**Central carbon metabolites in human SGBS preadipocytes at the start of adipogenic differentiation**

SGBS cells are a human preadipocyte strain derived from a patient with Simpson-Golabi-Behmel syndrome and are widely used as a model of human fat-cell development. These samples were taken at day 0, when confluent preadipocytes grown in serum-containing medium are about to be induced to differentiate. Polar metabolites of glycolysis and the tricarboxylic acid (TCA) cycle were extracted and measured by targeted LC-MS/MS.

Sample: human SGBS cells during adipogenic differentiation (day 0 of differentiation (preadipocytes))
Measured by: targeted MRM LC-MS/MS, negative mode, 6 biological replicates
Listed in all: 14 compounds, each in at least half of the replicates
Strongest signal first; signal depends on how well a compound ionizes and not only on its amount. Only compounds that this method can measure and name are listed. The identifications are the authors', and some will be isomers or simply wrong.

Malic acid
Citric acid
Fructose 1,6-bisphosphate
Succinic acid
2-Oxoglutaric acid
Aconitic acid
Glucose 6-phosphate
Phosphoenolpyruvic acid
3-Phosphoglyceric acid
Fumaric acid
Pyruvic acid
Acetyl-CoA
Fructose 6-phosphate
Oxaloacetic acid

Malate and citrate give the strongest signals, followed by fructose 1,6-bisphosphate, while oxaloacetate, fructose 6-phosphate and acetyl-CoA are among the weakest. Targeted MS response differs from compound to compound, so the ranking across different metabolites is only a rough guide to their relative amounts.